CTNNA1, Catenin alpha-1, Homo sapiens (entries 1 to 256 of 1281)

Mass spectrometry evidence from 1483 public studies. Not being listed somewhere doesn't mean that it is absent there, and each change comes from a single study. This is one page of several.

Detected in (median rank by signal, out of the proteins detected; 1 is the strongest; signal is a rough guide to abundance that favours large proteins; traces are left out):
• cultured breast cell line; #33 of 6900 (1 study)
• LS1034 cells; #70 of 7900 (1 study)
• N/TERT-1 keratinocytes; #67 of 6900 (1 study)
• iPSC-derived astrocytes (Homo sapiens with JC polyomavirus); #90 of 7600 (1 study)
• NCI-H1568 cells; #90 of 7200 (1 study)
• internal thoracic artery endothelial cells; #62 of 3000 (1 study)
• luminal progenitor cells; #90 of 5800 (1 study)
• proximal tubular epithelial cells; #96 of 6400 (1 study)
• organotypic epidermis; #100 of 6700 (1 study)
• low-grade serous ovarian carcinoma cell lines; #93 of 5500 (1 study)
• SU.86.86 cells; #110 of 7900 (1 study)
• osteoblasts; #110 of 7100 (1 study)
• NCI-H292 cells; #57 of 2000 (1 study)
• metastatic pancreatic ductal adenocarcinoma tumor; #110 of 7000 (1 study)
• intestinal epithelial cell monolayers; #100 of 5500 (1 study)
• SNU-C5 cells (Homo sapiens with Escherichia coli); #130 of 9100 (1 study)
• MKN45 cells; #70 of 2400 (1 study)
• prostate cancer cells; #120 of 7100 (3 studies, 82 to 240)
• SNU-C5 cells; #130 of 8000 (1 study)
• embryoid bodies; #120 of 7200 (1 study)
• epidermal keratinocytes; #80 of 2900 (3 studies, 37 to 600)
• HFFF2 cells; #120 of 6700 (1 study)
• tumor; #120 of 6200 (1 study)
• giant cell tumor of bone cells; #130 of 7000 (1 study)
• ACH-3P cells; #78 of 2600 (1 study)
• enteroids; #120 of 6300 (1 study)
• retinal pigment epithelium; #130 of 7100 (1 study)
• HFE145 cells; #78 of 2400 (1 study)
• A549-hACE2 cells; #130 of 6700 (1 study)
• Caco-2 cells (Homo sapiens with Severe acute respiratory syndrome coronavirus 2); #120 of 5100 (4 studies, 47 to 260)
• MCF7 and T47D cells; #150 of 7400 (1 study)
• A549-hACE2 cells (Homo sapiens with Severe acute respiratory syndrome coronavirus 2); #150 of 6700 (1 study)
• astrocytes (Homo sapiens with Human immunodeficiency virus 1 with Severe acute respiratory syndrome coronavirus 2); #140 of 5600 (1 study)
• astrocytes (Homo sapiens with Severe acute respiratory syndrome coronavirus 2); #140 of 5600 (1 study)
• BeWo b30 cells; #120 of 4000 (1 study)
• esophageal epithelium; #95 of 2500 (1 study)
• ABC-1 cells; #110 of 3300 (1 study)
• iris; #100 of 2800 (1 study)
• bladder cancer cell lines; #140 of 4900 (1 study)
• honeycomb cyst airway; #120 of 3500 (1 study)
• stem cell-derived cerebral organoids; #150 of 5600 (1 study)
• VM-Cub-1 cells; #100 of 2400 (1 study)
• HCC827 cells; #140 of 4500 (2 studies, 36 to 240)
• MRC-5 cells (Homo sapiens with Simian adenovirus Y25 with Severe acute respiratory syndrome coronavirus 2); #160 of 5900 (1 study)
• HLE-B3 cells; #140 of 4600 (1 study)
• KYSE-270 cells; #190 of 8300 (1 study)
• pancreatic neuroendocrine neoplasm; #180 of 7000 (1 study)
• pancreatic cancer cell lines; #120 of 3500 (1 study)
• SQ20B cells; #120 of 3200 (1 study)
• iPSC-derived retinal pigment epithelium; #190 of 7600 (1 study)
• liver sinusoidal endothelial cells; #180 of 6800 (1 study)
• mesangial cells; #180 of 6800 (1 study)
• RERF-LC-KJ cells; #130 of 3300 (1 study)
• pancreatic duct-like organoids; #160 of 5200 (2 studies, 150 to 170)
• lentoid bodies; #210 of 8700 (1 study)
• KM12L4a cells; #170 of 5600 (1 study)
• H292 cells; #93 of 1700 (1 study)
• OE33 cells; #150 of 4600 (2 studies, 140 to 160)
• embryonic stem cells; #190 of 7100 (6 studies, 130 to 710)
• nasal epithelium ALI culture; #150 of 4300 (1 study)
• kidney tubulointerstitium; #190 of 6800 (1 study)
• pancreatic stroma; #100 of 2000 (1 study)
• hTERT RPE-1 cells; #200 of 7100 (3 studies, 140 to 760)
• HaCaT cells (Homo sapiens with Human alphaherpesvirus 1); #180 of 5800 (1 study)
• LNCaP AI cells; #200 of 6700 (1 study)
• BxPC-3 cells; #140 of 3300 (3 studies, 140 to 200)
• hepatocyte-like cells; #140 of 3300 (1 study)
• iPSC-derived cardiac cells; #200 of 6800 (1 study)
• differentiated neural progenitor cells; #190 of 5900 (1 study)
• induced hepatocytes; #190 of 5900 (1 study)
• colon goblet cells; #210 of 6800 (1 study)
• MCF7-TR cells; #90 of 1300 (1 study)
• MKN cells; #120 of 2200 (1 study)
• gastric cancer cell lines; #220 of 7500 (1 study)
• OECM-1 cells; #210 of 6700 (1 study)
• valve interstitial cells; #220 of 7600 (1 study)
• BPH1 cells; #100 of 1600 (1 study)
• OKF6/TERT1 cells; #170 of 4100 (1 study)
• bronchial epithelial cells (Homo sapiens with Severe acute respiratory syndrome coronavirus 2); #190 of 5400 (1 study)
• Capan-2 cells; #160 of 3700 (2 studies, 130 to 190)
• osteosarcoma cells; #220 of 7100 (1 study)
• SCC13 cells; #180 of 4400 (1 study)
• kidney tubular epithelial cells; #260 of 9200 (1 study)
• brain microvascular endothelial cells; #190 of 4900 (5 studies, 160 to 340)
• urothelial tumoroids; #170 of 3800 (1 study)
• colon mucosa; #170 of 3700 (4 studies, 140 to 260)
• bronchial epithelial cells (Homo sapiens with Severe acute respiratory syndrome-related coronavirus); #200 of 5400 (1 study)
• mammary epithelial and breast cancer cell lines; #180 of 4300 (1 study)
• WM239A cells; #230 of 7200 (1 study)
• LGG275 astrocytoma cells; #200 of 5300 (1 study)
• HBEC3-KT cells; #190 of 4600 (1 study)
• iPSC-derived podocytes; #170 of 3400 (1 study)
• bone marrow stromal stem cells; #170 of 3700 (1 study)
• SW480 and SW620 cells; #170 of 3700 (1 study)
• hepatic stellate cells; #230 of 6400 (1 study)
• 1321N1 cells; #300 of 11000 (1 study)
• Caco-2 cells; #190 of 4500 (7 studies, 69 to 410)
• trophoblast stem cells; #210 of 5200 (2 studies, 48 to 370)
• naive pluripotent stem cells; #190 of 4300 (1 study)
• AC16 cells (Homo sapiens with Severe acute respiratory syndrome coronavirus 2); #190 of 4400 (1 study)
• hematopoietic stem cells; #170 of 3500 (1 study)
• Panc 10.05 cells; #220 of 5500 (1 study)
• Hs 578T cells; #220 of 5600 (2 studies, 110 to 330)
• dermal lymphatic endothelial cells; #200 of 4600 (1 study)
• COR-L24 cells; #270 of 8500 (1 study)
• Flp-In 293 cells; #260 of 7700 (1 study)
• A-498 cells; #260 of 7400 (1 study)
• ileum; #180 of 3500 (1 study)
• ovarian tumor; #260 of 7300 (3 studies, 240 to 680)
• HFFF-TERT fibroblasts (Homo sapiens with human cytomegalovirus); #230 of 5800 (1 study)
• ovarian carcinoma; #200 of 4400 (1 study)
• fibroblasts (Homo sapiens with Murine respirovirus); #260 of 7300 (1 study)
• prostate tumor xenograft; #120 of 1500 (1 study)
• iPS cells; #180 of 3400 (5 studies, 110 to 680)
• urothelial cells (Homo sapiens with BK polyomavirus); #270 of 7500 (1 study)
• EBC-1 cells; #220 of 5000 (2 studies, 83 to 360)
• GP2d cells; #250 of 6200 (1 study)
• esophagus; #170 of 2800 (6 studies, 71 to 420)
• pluripotent stem cell-derived neurons; #200 of 4100 (1 study)
• LM2 cells; #280 of 7400 (1 study)
• hepatic progenitor cells; #190 of 3400 (1 study)
• renal proximal tubular epithelial cells; #280 of 7500 (1 study)
• urothelial tumor cells; #200 of 3700 (1 study)
• synovial fibroblasts; #210 of 4100 (2 studies, 130 to 290)
• HPAC cells; #220 of 4300 (2 studies, 200 to 240)
• NUGC cells; #160 of 2200 (1 study)
• small airway; #170 of 2600 (1 study)
• UPMM3 cells; #190 of 3200 (1 study)
• Calu-3 cells; #290 of 7400 (2 studies, 110 to 470)
• urothelial cells; #290 of 7500 (1 study)
• nasal epithelium ALI culture (Homo sapiens with Severe acute respiratory syndrome coronavirus 2); #220 of 4300 (1 study)
• pancreatic ductal adenocarcinoma cells; #130 of 1400 (1 study)
• jejunal enterocytes; #260 of 6200 (1 study)
• renal proximal tubular epithelial cells (Homo sapiens with BK polyomavirus); #300 of 7500 (1 study)
• LS180 cells; #360 of 11000 (1 study)
• placental villi (Homo sapiens with Zika virus); #190 of 3200 (1 study)
• HPAF-II cells; #210 of 3800 (2 studies, 170 to 260)
• iPSC-derived cardioids; #230 of 4600 (1 study)
• K029A cells; #280 of 6600 (1 study)
• HBLAK cells; #170 of 2400 (1 study)
• CHME3 cells; #210 of 3800 (1 study)
• BT-549 cells; #270 of 5900 (4 studies, 170 to 410)
• iPSC-derived neuronal cells; #300 of 7600 (1 study)
• HFFF-TERT fibroblasts; #290 of 6900 (2 studies, 280 to 300)
• HFFF-TERT fibroblasts (Homo sapiens with Vaccinia virus); #290 of 6900 (2 studies, 290 to 300)
• iPSC-derived neural cells; #320 of 8300 (1 study)
• Huh7 cells (Homo sapiens with Severe acute respiratory syndrome coronavirus 2); #270 of 5900 (2 studies, 130 to 420)
• craniopharyngioma; #220 of 3600 (1 study)
• HUVEC; #280 of 6000 (7 studies, 89 to 600)
• SaOS-2 cells; #300 of 7000 (1 study)
• A1847 cells; #240 of 4400 (1 study)
• TT cells; #330 of 8100 (1 study)
• intestinal organoid monolayers (Homo sapiens with microbial community); #290 of 6300 (1 study)
• SK-N-SH cells (Homo sapiens with Severe acute respiratory syndrome coronavirus 2); #250 of 4600 (1 study)
• SW1990 cells; #310 of 7000 (1 study)
• placental villi; #210 of 3200 (1 study)
• HCT116 cells; #270 of 5400 (31 studies, middle half 230 to 490)
• Calu-3 cells (Homo sapiens with Severe acute respiratory syndrome coronavirus 2); #320 of 7400 (4 studies, 100 to 490)
• kidney cortex; #250 of 4600 (2 studies, 230 to 280)
• air-liquid interface bronchial epithelial cultures (Homo sapiens with Rhinovirus C); #160 of 1900 (1 study)
• TIG-3 cells; #300 of 6700 (1 study)
• N/TERT keratinocytes; #260 of 4700 (1 study)
• GSC456 glioblastoma stem cells; #310 of 7000 (1 study)
• stem cell-derived islets; #260 of 4700 (1 study)
• LNCaP cells; #260 of 5000 (8 studies, middle half 180 to 420)
• MD55A3 cells; #330 of 7700 (1 study)
• A549 cells (Homo sapiens with Influenza B virus); #280 of 5300 (1 study)
• U251 cells; #280 of 5400 (3 studies, 200 to 570)
• transplanted colon organoids; #260 of 4700 (1 study)
• VCaP cells; #320 of 7100 (1 study)
• lung airway cells; #150 of 1500 (1 study)
• C-28/I2 cells; #240 of 3800 (1 study)
• ARPE-19 cells; #310 of 6600 (2 studies, 100 to 530)
• ReN-derived astrocytes; #190 of 2300 (1 study)
• SCC61 cells; #220 of 3300 (1 study)
• SW1710 cells; #200 of 2500 (1 study)
• JSQ-3 cells; #220 of 3300 (1 study)
• A549 cells (Homo sapiens with Human adenovirus C serotype 5); #300 of 5600 (1 study)
• SCaBER cells; #290 of 5400 (1 study)
• HFE cells; #160 of 1700 (1 study)
• UPMM2 cells; #220 of 3000 (1 study)
• Ishikawa cells; #290 of 5400 (2 studies, 150 to 440)
• lung microvascular endothelial cells; #270 of 4600 (1 study)
• bronchial epithelial cells; #240 of 3600 (2 studies, 210 to 270)
• HCCLM3 cells; #310 of 5800 (1 study)
• Hep3B2.1-7 cells; #330 of 6600 (1 study)
• A549 cells (Homo sapiens with Simian adenovirus Y25 with Severe acute respiratory syndrome coronavirus 2); #320 of 6400 (1 study)
• patient-derived tumoroids; #330 of 6600 (1 study)
• epithelium overlying fibroblastic foci; #200 of 2500 (1 study)
• T47D cells; #270 of 4300 (8 studies, middle half 170 to 410)
• SF188 cells; #220 of 2800 (1 study)
• CFPAC-1 cells; #200 of 2300 (1 study)
• PL45 cells; #210 of 2500 (1 study)
• colon; #280 of 4300 (9 studies, middle half 200 to 500)
• induced pluripotent stem cells; #350 of 7000 (20 studies, middle half 290 to 470)
• iPSC-derived endothelial cells; #350 of 6700 (1 study)
• BT-20 cells; #330 of 6000 (2 studies, 100 to 560)
• pancreatic tumor; #390 of 8200 (2 studies, 190 to 590)
• Tig120 fibroblasts; #250 of 3500 (1 study)
• PNT1A cells; #310 of 5300 (1 study)
• jejunal mucosa; #350 of 6400 (1 study)
• skin organoid epidermis; #360 of 7100 (1 study)
• exocrine pancreas; #330 of 5800 (2 studies, 320 to 350)
• HK-2 cells (Homo sapiens with Severe acute respiratory syndrome coronavirus 2); #290 of 4300 (1 study)
• iPSC-derived myoblasts; #330 of 5700 (1 study)
• UPMD2 cells; #250 of 3200 (1 study)
• HaCaT cells; #220 of 2300 (10 studies, middle half 180 to 400)
• A431/CCKBR cells; #270 of 3500 (1 study)
• H441 cells; #390 of 7600 (3 studies, 120 to 410)
• OVCAR-3 cells; #390 of 7300 (3 studies, 380 to 420)
• epidermis; #200 of 1900 (5 studies, 81 to 240)
• cancer-associated fibroblasts; #370 of 6700 (2 studies, 300 to 440)
• BJ-5ta cells; #370 of 6400 (1 study)
• SW480 cells; #370 of 6700 (8 studies, middle half 240 to 470)
• coronary artery smooth muscle cells; #280 of 3600 (2 studies, 250 to 300)
• HGEK-16 gingival keratinocytes; #260 of 3100 (1 study)
• intestinal organoids; #160 of 1200 (2 studies, 75 to 240)
• BT-474 cells; #350 of 5800 (4 studies, 75 to 640)
• right atrium; #340 of 5200 (2 studies, 270 to 410)
• LX-2 cells; #400 of 7300 (2 studies, 310 to 480)
• granulosa cells; #300 of 4000 (4 studies, 200 to 880)
• A431 cells; #370 of 6200 (4 studies, 360 to 520)
• Ewing sarcoma cells; #410 of 7300 (1 study)
• podocytes; #250 of 2700 (2 studies, 220 to 280)
• jejunal enteroids; #390 of 6700 (1 study)
• hTERT-BJ-5ta fibroblasts; #230 of 2300 (1 study)
• KM12 cells; #360 of 5500 (2 studies, 290 to 420)
• ileal surface epithelium; #160 of 1100 (1 study)
• glioma stem cells; #410 of 7000 (3 studies, 370 to 910)
• H226 cells; #270 of 3100 (1 study)
• 1BR3-hTERT cells; #420 of 7400 (1 study)
• coronary artery endothelial cells; #310 of 3900 (4 studies, 48 to 1500)
• HGEK-16 gingival keratinocytes (Homo sapiens with Aggregatibacter aphrophilus with Aggregatibacter actinomycetemcomitans); #280 of 3300 (1 study)
• fibroblasts; #370 of 5700 (6 studies, 110 to 890)
• breast cell lines; #240 of 2300 (1 study)
• EGI-1 cells; #380 of 5800 (1 study)
• skin tumor; #400 of 6500 (1 study)
• uterine fluid; #240 of 2400 (1 study)
• MCF7 cells; #320 of 4200 (37 studies, middle half 240 to 510)
• neuroepithelial stem cells; #280 of 3200 (1 study)
• HGEK-16 gingival keratinocytes (Homo sapiens with Aggregatibacter actinomycetemcomitans); #290 of 3300 (1 study)
• HGEK-16 gingival keratinocytes (Homo sapiens with Aggregatibacter aphrophilus); #290 of 3300 (1 study)
• colorectal cancer organoids; #340 of 4600 (4 studies, 180 to 640)
• bone marrow mesenchymal stem cells; #320 of 4000 (3 studies, 170 to 980)
• aortic endothelial cells; #400 of 6100 (2 studies, 100 to 700)
• KGN cells; #330 of 4100 (3 studies, 320 to 860)
• Hs 766T cells; #270 of 2700 (1 study)
• endothelial colony forming cells; #470 of 8300 (1 study)
• MDA-MB-435 cells; #230 of 2000 (1 study)
• astrocytes; #330 of 4000 (3 studies, 140 to 510)
• WPMY-1 cells; #290 of 3100 (1 study)
• SW620 cells; #370 of 5000 (6 studies, 290 to 990)
• CHLA-266 cells; #270 of 2700 (1 study)
• EA.hy926 cells; #470 of 7900 (2 studies, 340 to 600)
• iPSC-derived cardiomyocytes; #360 of 4600 (8 studies, middle half 240 to 450)
• MDA-MB-231-LM2 cells; #400 of 5600 (1 study)